Title: PE 16:0_20:4;O3

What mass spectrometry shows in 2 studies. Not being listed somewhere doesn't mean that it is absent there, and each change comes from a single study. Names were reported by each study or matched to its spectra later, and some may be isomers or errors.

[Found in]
- MDA-MB-231 cells (Homo sapiens) [1 study]

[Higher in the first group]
- human MDA-MB-231 breast cancer cells; 1 µM RSL3 vs DMSO, 2 h: 9.6-fold (n=5)
- human MDA-MB-231 breast cancer cells; 1 µM RSL3 vs DMSO, 4 h: 9.5-fold (n=3)
- human MDA-MB-231 breast cancer cells; 1 µM RSL3 vs DMSO, 6 h: 5.2-fold (n=3)
- human MDA-MB-231 breast cancer cells; 10 µM RSL3 vs DMSO, 2 h: 10-fold (n=6); this study has 4 more such comparisons
- human MDA-MB-231 breast cancer cells; 1 µM RSL3 (2 h) vs DMSO: 16-fold (n=6)
- human MDA-MB-231 breast cancer cells; 10 µM RSL3 (2 h) vs DMSO: 16-fold (n=3)
- human MDA-MB-231 breast cancer cells; 1 µM RSL3 (4 h) vs DMSO: 9.6-fold (n=3)
- human MDA-MB-231 breast cancer cells; 10 µM RSL3 (4 h) vs DMSO: 7.2-fold (n=3); this study has 2 more such comparisons

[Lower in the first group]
- human MDA-MB-231 breast cancer cells; Zeb1 knockdown vs control shRNA, DMSO, 2 h: 7-fold (n=3)
- human MDA-MB-231 breast cancer cells; Zeb1 knockdown vs control shRNA, 1 µM RSL3, 2 h: 24-fold (n=3)